Title: Glutathione peroxidase (I79_006660), Cricetulus griseus

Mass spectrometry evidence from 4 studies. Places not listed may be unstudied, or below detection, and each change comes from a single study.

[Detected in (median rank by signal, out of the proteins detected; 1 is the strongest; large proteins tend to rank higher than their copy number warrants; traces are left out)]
CHO-K1 cells; #730 of 3200 (2 studies, 400 to 1100)
CHO-K1GS cells; #2000 of 4700 (1 study)

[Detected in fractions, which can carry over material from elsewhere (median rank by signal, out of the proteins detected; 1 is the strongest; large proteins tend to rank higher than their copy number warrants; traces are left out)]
CHO cells, subcellular fractions pooled; #1100 of 4600 (1 study)

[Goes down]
day 7 vs day 3 of fed-batch cultivation [CHO-K1 cells from 2 L bioreactor fed-batch cultivations]: 6.3x (n=3)